Protein changes in human MIA PaCa-2 pancreatic cancer cells after USP9X inhibition with WEHI-092

MIA PaCa-2 pancreatic cancer cells were treated with 10 µM WEHI-092 or DMSO for 24 h. WEHI-092 is a piperazine-based inhibitor of USP9X that binds the enzyme's Fingers subdomain. USP9X is a deubiquitinase that removes ubiquitin from its substrates, so blocking it lets those substrates be degraded. In several cell lines, the inhibitor arrests cells in metaphase.

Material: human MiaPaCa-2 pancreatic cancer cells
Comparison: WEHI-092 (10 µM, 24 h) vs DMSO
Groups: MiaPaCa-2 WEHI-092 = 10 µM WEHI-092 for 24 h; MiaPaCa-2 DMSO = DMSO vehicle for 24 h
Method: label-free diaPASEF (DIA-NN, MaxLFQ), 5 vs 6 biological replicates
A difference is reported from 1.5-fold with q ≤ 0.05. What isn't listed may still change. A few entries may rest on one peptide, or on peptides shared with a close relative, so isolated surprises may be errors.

Of 6596 proteins compared, 55 were higher and 58 lower in “MiaPaCa-2 WEHI-092” than in “MiaPaCa-2 DMSO”.

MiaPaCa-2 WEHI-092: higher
gene	protein_id	protein	factor	consistent_replicates
GDF15	Q99988	Growth/differentiation factor 15	3.1x	5/5
FAM111B	Q6SJ93	Serine protease FAM111B	3x	4/4
TANC2	Q9HCD6	Protein TANC2	2.9x	5/5
ETV1	P50549	ETS translocation variant 1	2.9x	5/5
S100A8	P05109	Protein S100-A8	2.8x	3/3
OXR1	Q8N573	Oxidation resistance protein 1	2.7x	3/3
POC1A	Q8NBT0	POC1 centriolar protein homolog A	2.7x	3/3
THBS3	P49746	Thrombospondin-3	2.7x	5/5
TMEM50A	O95807	Transmembrane protein 50A	2.3x	3/3
KANSL1	Q7Z3B3	KAT8 regulatory NSL complex subunit 1	2.3x	4/4
HMOX1	P09601	Heme oxygenase 1	2.3x	5/5
ALOX5AP	P20292	Arachidonate 5-lipoxygenase-activating protein	2.2x	5/5
PTX3	P26022	Pentraxin-related protein PTX3	2.2x	5/5
CEP290	O15078	Centrosomal protein of 290 kDa	2.2x	5/5
H3C1/H3-3A/H3C15	P68431	Histone H3.1	2.1x	5/5
RAB2B	Q8WUD1	Ras-related protein Rab-2B	2.1x	4/4
SFPQ/NONO	P23246	Splicing factor, proline- and glutamine-rich	2.1x	5/5
ATAD2	Q6PL18	ATPase family AAA domain-containing protein 2	2.1x	2/2
H1-2	P16403	Histone H1.2	2x	5/5
UBASH3B	Q8TF42	Ubiquitin-associated and SH3 domain-containing protein B	2x	3/3
PNRC1	Q12796	Proline-rich nuclear receptor coactivator 1	2x	4/4
CLDN1	O95832	Claudin-1	1.9x	5/5
CCN1	O00622	CCN family member 1	1.9x	5/5
MAP1LC3B2/MAP1LC3B/MAP1LC3A	A6NCE7	Microtubule-associated protein 1 light chain 3 beta 2	1.9x	5/5
LRATD2	Q96KN1	Protein LRATD2	1.8x	5/5
GRAMD1C	Q8IYS0	Protein Aster-C	1.8x	5/5
CYP51A1	Q16850	Lanosterol 14-alpha demethylase	1.8x	5/5
IER5	Q5VY09	Immediate early response gene 5 protein	1.8x	2/2
EREG	O14944	Proepiregulin	1.8x	5/5
CHIC2	Q9UKJ5	Cysteine-rich hydrophobic domain-containing protein 2	1.7x	5/5
RAB4B	P61018	Ras-related protein Rab-4B	1.7x	4/4
RAB27A	P51159	Ras-related protein Rab-27A	1.7x	4/4
HELLS	Q9NRZ9	Lymphoid-specific helicase	1.7x	2/2
SEMA3A	Q14563	Semaphorin-3A	1.7x	5/5
DNAJB9	Q9UBS3	DnaJ homolog subfamily B member 9	1.7x	5/5
DDHD1	Q8NEL9	Phospholipase DDHD1	1.7x	3/3
SSR2	P43308	Translocon-associated protein subunit beta	1.7x	5/5
CUL7	Q14999	Cullin-7	1.7x	5/5
CD9	P21926	CD9 antigen	1.7x	5/5
SLC31A1	O15431	High affinity copper uptake protein 1	1.7x	5/5
ZSWIM8	A7E2V4	Zinc finger SWIM domain-containing protein 8	1.6x	4/4
MED26	O95402	Mediator of RNA polymerase II transcription subunit 26	1.6x	5/5
NECTIN2	Q92692	Nectin-2	1.6x	5/5
SLC25A25	Q6KCM7	Mitochondrial adenyl nucleotide antiporter SLC25A25	1.6x	3/3
TRIM55	Q9BYV6	Tripartite motif-containing protein 55	1.6x	4/4
NBR1	Q14596	Next to BRCA1 gene 1 protein	1.6x	5/5
TRAF1	Q13077	TNF receptor-associated factor 1	1.6x	5/5
TMEM208	Q9BTX3	Transmembrane protein 208	1.6x	5/5
ANTXR2	P58335	Anthrax toxin receptor 2	1.6x	5/5
KDM3A	Q9Y4C1	Lysine-specific demethylase 3A	1.6x	4/4
CUX1	Q13948	Protein CASP	1.6x	5/5
QSOX1	O00391	Sulfhydryl oxidase 1	1.5x	5/5
TMEM40	Q8WWA1	Transmembrane protein 40	1.5x	5/5
SELENOK	Q9Y6D0	Selenoprotein K	1.5x	5/5
FEM1B	Q9UK73	Protein fem-1 homolog B	1.5x	3/3

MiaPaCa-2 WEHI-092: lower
symbol	protein_id	protein_name	factor	consistent_replicates
FLCN	Q8NFG4	Folliculin	2.9x	2/2
BRAP	Q7Z569	BRCA1-associated protein	2.4x	4/4
LIAT1	Q6ZQX7	Protein LIAT1	2.3x	3/3
COMMD1	Q8N668	COMM domain-containing protein 1	2.2x	3/3
MKRN2	Q9H000	E3 ubiquitin-protein ligase makorin-2	2.2x	4/4
RUNX1	Q01196	Runt-related transcription factor 1	2x	3/3
ARL14EP	Q8N8R7	ARL14 effector protein	2x	3/3
DTX3L	Q8TDB6	E3 ubiquitin-protein ligase DTX3L	2x	5/5
ITGB4	P16144	Integrin beta-4	1.9x	5/5
UBXN6	Q9BZV1	UBX domain-containing protein 6	1.9x	5/5
PHLDA1	Q8WV24	Pleckstrin homology-like domain family A member 1	1.9x	5/5
EDF1	O60869	Endothelial differentiation-related factor 1	1.9x	5/5
CREBBP	Q92793	CREB-binding protein	1.8x	4/4
ZNF428	Q96B54	Zinc finger protein 428	1.8x	5/5
CPPED1	Q9BRF8	Serine/threonine-protein phosphatase CPPED1	1.8x	5/5
TOP3B/TOP3A	O95985	DNA topoisomerase 3-beta-1	1.8x	4/4
SNAP29	O95721	Synaptosomal-associated protein 29	1.8x	5/5
C1orf198	Q9H425	Uncharacterized protein C1orf198	1.8x	3/3
MIF	P14174	Macrophage migration inhibitory factor	1.8x	5/5
PACS1	Q6VY07	Phosphofurin acidic cluster sorting protein 1	1.8x	4/4
NCK2/NCK1	O43639	Cytoplasmic protein NCK2	1.8x	5/5
CHMP2B	Q9UQN3	Charged multivesicular body protein 2b	1.7x	5/5
SNUPN	O95149	Snurportin-1	1.7x	2/2
MAN2A2/MAN2A1	P49641	Alpha-mannosidase 2x	1.7x	5/5
ADGRG1	Q9Y653	Adhesion G-protein coupled receptor G1	1.7x	3/3
FRMD8	Q9BZ67	FERM domain-containing protein 8	1.7x	4/4
UBE2E3/UBE2E2	Q969T4	Ubiquitin-conjugating enzyme E2 E3	1.7x	5/5
AGRN	O00468	Agrin	1.7x	5/5
C5orf24	Q7Z6I8	UPF0461 protein C5orf24	1.7x	4/4
CEP41	Q9BYV8	Centrosomal protein of 41 kDa	1.7x	5/5
TAX1BP3	O14907	Tax1-binding protein 3	1.7x	5/5
RNF7	Q9UBF6	RING-box protein 2	1.7x	4/4
MLPH	Q9BV36	Melanophilin	1.6x	5/5
PIN4	Q9Y237	Peptidyl-prolyl cis-trans isomerase NIMA-interacting 4	1.6x	5/5
KLHDC4	Q8TBB5	Kelch domain-containing protein 4	1.6x	4/4
ZFYVE19	Q96K21	Abscission/NoCut checkpoint regulator	1.6x	4/4
FBXO4	Q9UKT5	F-box only protein 4	1.6x	5/5
PDLIM7	Q9NR12	PDZ and LIM domain protein 7	1.6x	5/5
ARHGAP12	Q8IWW6	Rho GTPase-activating protein 12	1.6x	5/5
PDE6D	O43924	Retinal rod rhodopsin-sensitive cGMP 3',5'-cyclic phosphodiesterase subunit delta	1.6x	5/5
NCK1	P16333	SH2/SH3 adapter protein NCK1	1.6x	5/5
CTNND1	O60716	Catenin delta-1	1.6x	5/5
HECTD1	Q9ULT8	E3 ubiquitin-protein ligase HECTD1	1.6x	5/5
ARL2BP	Q9Y2Y0	ADP-ribosylation factor-like protein 2-binding protein	1.6x	5/5
PSMG4	Q5JS54	Proteasome assembly chaperone 4	1.6x	5/5
RBX1	P62877	E3 ubiquitin-protein ligase RBX1	1.6x	5/5
CCDC43	Q96MW1	Coiled-coil domain-containing protein 43	1.6x	5/5
MAPRE1	Q15691	Microtubule-associated protein RP/EB family member 1	1.5x	5/5
DRG1	Q9Y295	Developmentally-regulated GTP-binding protein 1	1.5x	5/5
WASHC3	Q9Y3C0	WASH complex subunit 3	1.5x	5/5
RWDD4	Q6NW29	RWD domain-containing protein 4	1.5x	5/5
EIF1	P41567	Eukaryotic translation initiation factor 1	1.5x	5/5
GPX4	P36969	Phospholipid hydroperoxide glutathione peroxidase GPX4	1.5x	5/5
SMAD3/SMAD2/SMAD5	P84022	Mothers against decapentaplegic homolog 3	1.5x	5/5
PDCD2L	Q9BRP1	Programmed cell death protein 2-like	1.5x	5/5
NGEF	Q8N5V2	Ephexin-1	1.5x	5/5
PLD3	Q8IV08	5'-3' exonuclease PLD3	1.5x	5/5
TMEM259	Q4ZIN3	Membralin	1.5x	5/5

Decreased proteins include the E3 ligases MKRN2, DTX3L and HECTD1, the ESCRT-III protein CHMP2B, BRAP and the abscission regulator ZFYVE19. Among the increases are the stress markers GDF15 and HMOX1, along with histones H3.1 and H1.2, which could reflect cells accumulating in mitosis.